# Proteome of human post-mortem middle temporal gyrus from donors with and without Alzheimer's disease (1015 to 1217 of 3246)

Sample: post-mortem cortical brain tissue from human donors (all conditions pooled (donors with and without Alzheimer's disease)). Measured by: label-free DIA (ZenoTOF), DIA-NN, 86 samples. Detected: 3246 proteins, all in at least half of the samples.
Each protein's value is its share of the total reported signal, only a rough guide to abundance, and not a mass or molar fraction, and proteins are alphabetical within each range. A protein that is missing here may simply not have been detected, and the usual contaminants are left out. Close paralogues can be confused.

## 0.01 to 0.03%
symbol,protein name
ABHD10,"Palmitoyl-protein thioesterase ABHD10, mitochondrial"
ABR,Active breakpoint cluster region-related protein
ABRACL,Costars family protein ABRACL
ACADM,"Medium-chain specific acyl-CoA dehydrogenase, mitochondrial"
ACADVL,"Very long-chain specific acyl-CoA dehydrogenase, mitochondrial"
ACOT9,"Acyl-coenzyme A thioesterase 9, mitochondrial"
ACSL6,Long-chain-fatty-acid--CoA ligase 6
ACTR3B,Actin-related protein 3B
ACYP2,Acylphosphatase-2
ADSS2,Adenylosuccinate synthetase isozyme 2
AKR7A2,Aflatoxin B1 aldehyde reductase member 2
ALAD,Delta-aminolevulinic acid dehydratase
ANXA4,Annexin A4
AP1M1,AP-1 complex subunit mu-1
AP3M2,AP-3 complex subunit mu-2
APRT,Adenine phosphoribosyltransferase
ARFGAP1,ADP-ribosylation factor GTPase-activating protein 1
ARHGAP35,Rho GTPase-activating protein 35
ASS1,Argininosuccinate synthase
BANF1,Barrier-to-autointegration factor
BCAS1,Breast carcinoma-amplified sequence 1
BDH2,Dehydrogenase/reductase SDR family member 6
BLVRA,Biliverdin reductase A
BRK1,Protein BRICK1
C2CD5,C2 domain-containing protein 5
C4A,Complement C4-A
CACNB4,Voltage-dependent L-type calcium channel subunit beta-4
CADM4,Cell adhesion molecule 4
CAPN2,Calpain-2 catalytic subunit
CD59,CD59 glycoprotein
CD81,CD81 antigen
CDH13,Cadherin-13
CHMP1B,Charged multivesicular body protein 1b
CHMP4B,Charged multivesicular body protein 4b
CIRBP,Cold-inducible RNA-binding protein
CLIC4,Chloride intracellular channel protein 4
CLVS2,Clavesin-2
CMAS,N-acylneuraminate cytidylyltransferase
COPS2,COP9 signalosome complex subunit 2
COPS3,COP9 signalosome complex subunit 3
COPS4,COP9 signalosome complex subunit 4
CRKL,Crk-like protein
CSE1L,Exportin-2
CSTB,Cystatin-B
CTTN,Src substrate cortactin
DDI2,Protein DDI1 homolog 2
DGLUCY,"D-glutamate cyclase, mitochondrial"
DHX9,ATP-dependent RNA helicase A
DIAPH1,Protein diaphanous homolog 1
DIRAS2,GTP-binding protein Di-Ras2
DLG2,Disks large homolog 2
DNAJA2,DnaJ homolog subfamily A member 2
DNAJA3,"DnaJ homolog subfamily A member 3, mitochondrial"
ECI2,Enoyl-CoA delta isomerase 2
EFHD2,EF-hand domain-containing protein D2
EIF2S3,Eukaryotic translation initiation factor 2 subunit 3
ELAVL1,ELAV-like protein 1
EPS15L1,Epidermal growth factor receptor substrate 15-like 1
ERC2,ERC protein 2
ERMN,Ermin
FAU,Ubiquitin-like FUBI-ribosomal protein eS30 fusion protein
FBL,rRNA 2'-O-methyltransferase fibrillarin
FDPS,Farnesyl pyrophosphate synthase
FKBP3,Peptidyl-prolyl cis-trans isomerase FKBP3
FLNA,Filamin-A
FTH1,Ferritin heavy chain
FUS,RNA-binding protein FUS
GALK1,Galactokinase
GAMT,Guanidinoacetate N-methyltransferase
GLO1,Lactoylglutathione lyase
GNA11,Guanine nucleotide-binding protein subunit alpha-11
GNPDA1,Glucosamine-6-phosphate deaminase 1
GSK3A,Glycogen synthase kinase-3 alpha
GSTT2B,Glutathione S-transferase theta-2B
H1-10,Histone H1.10
H1-2,Histone H1.2
H2AC6,Histone H2A type 1-C
HNRNPH2,Heterogeneous nuclear ribonucleoprotein H2
HP,Haptoglobin
IARS2,"Isoleucine--tRNA ligase, mitochondrial"
INPP4A,Inositol polyphosphate-4-phosphatase type I A
IVD,"Isovaleryl-CoA dehydrogenase, mitochondrial"
KCTD16,BTB/POZ domain-containing protein KCTD16
KGD4,Alpha-ketoglutarate dehydrogenase component 4
KHDRBS1,"KH domain-containing, RNA-binding, signal transduction-associated protein 1"
KIF1A,Kinesin-like protein KIF1A
LARS1,"Leucine--tRNA ligase, cytoplasmic"
LCP1,Plastin-2
LGALS3,Galectin-3
LRP1,Prolow-density lipoprotein receptor-related protein 1
LRPPRC,"Leucine-rich PPR motif-containing protein, mitochondrial"
LYRM4,LYR motif-containing protein 4
MACF1,"Microtubule-actin cross-linking factor 1, isoforms 1/2/3/4/5"
MAP2K6,Dual specificity mitogen-activated protein kinase kinase 6
ME2,"NAD-dependent malic enzyme, mitochondrial"
MECR,"Enoyl-[acyl-carrier-protein] reductase, mitochondrial"
MLF2,Myeloid leukemia factor 2
MRAS,Ras-related protein M-Ras
MTPN,Myotrophin
MTURN,Maturin
MYEF2,Myelin expression factor 2
MYO18A,Unconventional myosin-XVIIIa
NANS,N-acetylneuraminate-9-phosphate synthase
NCALD,Neurocalcin-delta
NCAM2,Neural cell adhesion molecule 2
NCKIPSD,NCK-interacting protein with SH3 domain
NDRG3,Protein NDRG3
NDUFA3,NADH dehydrogenase [ubiquinone] 1 alpha subcomplex subunit 3
NDUFV3,"NADH dehydrogenase [ubiquinone] flavoprotein 3, mitochondrial"
NECAB1,N-terminal EF-hand calcium-binding protein 1
NECAP1,Adaptin ear-binding coat-associated protein 1
NOP58,Nucleolar protein 58
NPTX1,Neuronal pentraxin-1
NQO1,NAD(P)H dehydrogenase [quinone] 1
OGDHL,"2-oxoglutarate dehydrogenase-like, mitochondrial"
PACSIN2,Protein kinase C and casein kinase substrate in neurons protein 2
PAFAH1B1,Platelet-activating factor acetylhydrolase IB subunit beta
PDE12,"2',5'-phosphodiesterase 12"
PDE1A,"Dual specificity calcium/calmodulin-dependent 3',5'-cyclic nucleotide phosphodiesterase 1A"
PDIA4,Protein disulfide-isomerase A4
PEF1,Peflin
PFDN1,Prefoldin subunit 1
PGAM5,"Serine/threonine-protein phosphatase PGAM5, mitochondrial"
PITRM1,"Presequence protease, mitochondrial"
PLEKHA1,Pleckstrin homology domain-containing family A member 1
PLPBP,Pyridoxal phosphate homeostasis protein
PLS3,Plastin-3
PMVK,Phosphomevalonate kinase
POR,NADPH--cytochrome P450 reductase
PPIL1,Peptidyl-prolyl cis-trans isomerase-like 1
PPP1R9B,Neurabin-2
PRAF2,PRA1 family protein 2
PREPL,Prolyl endopeptidase-like
PRKAR2A,cAMP-dependent protein kinase type II-alpha regulatory subunit
PRKCE,Protein kinase C epsilon type
PRKCSH,Glucosidase 2 subunit beta
PSMA5,Proteasome subunit alpha type-5
PSMB1,Proteasome subunit beta type-1
PSMB4,Proteasome subunit beta type-4
PSMC1,26S proteasome regulatory subunit 4
PSMC3,26S proteasome regulatory subunit 6A
PSMD1,26S proteasome non-ATPase regulatory subunit 1
PSMD14,26S proteasome non-ATPase regulatory subunit 14
PSMF1,Proteasome inhibitor PI31 subunit
PTK2B,Protein-tyrosine kinase 2-beta
RAB1B,Ras-related protein Rab-1B
RAB5B,Ras-related protein Rab-5B
RAP1GAP,Rap1 GTPase-activating protein 1
RAPGEF2,Rap guanine nucleotide exchange factor 2
RARS1,"Arginine--tRNA ligase, cytoplasmic"
REEP5,Receptor expression-enhancing protein 5
RMDN3,Regulator of microtubule dynamics protein 3
ROGDI,Protein rogdi homolog
RPA3,Replication protein A 14 kDa subunit
RPL17,Large ribosomal subunit protein uL22
RPL35,Large ribosomal subunit protein uL29
RPL7,Large ribosomal subunit protein uL30
RPS15A,Small ribosomal subunit protein uS8
RPS19,Small ribosomal subunit protein eS19
RPS23,Small ribosomal subunit protein uS12
RPS29,Small ribosomal subunit protein uS14
RTRAF,"RNA transcription, translation and transport factor protein"
RUVBL2,RuvB-like 2
SCO1,"Protein SCO1 homolog, mitochondrial"
SCP2,Sterol carrier protein 2
SDCBP,Syntenin-1
SEC31A,Protein transport protein Sec31A
SERPINA3,Alpha-1-antichymotrypsin
SET,Protein SET
SHANK3,SH3 and multiple ankyrin repeat domains protein 3
SKIC8,Superkiller complex protein 8
SLC25A11,Mitochondrial 2-oxoglutarate/malate carrier protein
SLC2A3,"Solute carrier family 2, facilitated glucose transporter member 3"
SLC4A4,Electrogenic sodium bicarbonate cotransporter 1
SLIRP,"SRA stem-loop-interacting RNA-binding protein, mitochondrial"
SMAP1,Stromal membrane-associated protein 1
SND1,Staphylococcal nuclease domain-containing protein 1
SNRPB,Small nuclear ribonucleoprotein-associated proteins B and B'
SNTB1,Beta-1-syntrophin
SNX2,Sorting nexin-2
SNX4,Sorting nexin-4
SOD1,Superoxide dismutase [Cu-Zn]
SRP14,Signal recognition particle 14 kDa protein
SRSF1,Serine/arginine-rich splicing factor 1
STAM,Signal transducing adapter molecule 1
STOML2,"Stomatin-like protein 2, mitochondrial"
STRAP,Serine-threonine kinase receptor-associated protein
STX7,Syntaxin-7
SVIP,Small VCP/p97-interacting protein
SYT7,Synaptotagmin-7
TMEM163,Transmembrane protein 163
TMEM30A,Cell cycle control protein 50A
TOM1,Target of Myb1 membrane trafficking protein
TPM1,Tropomyosin alpha-1 chain
TPP2,Tripeptidyl-peptidase 2
TUBB8,Tubulin beta-8 chain
TXNDC17,Thioredoxin domain-containing protein 17
UBA6,Ubiquitin-like modifier-activating enzyme 6
UBQLN1,Ubiquilin-1
USO1,General vesicular transport factor p115
USP15,Ubiquitin carboxyl-terminal hydrolase 15
VAT1L,Synaptic vesicle membrane protein VAT-1 homolog-like
WDR48,WD repeat-containing protein 48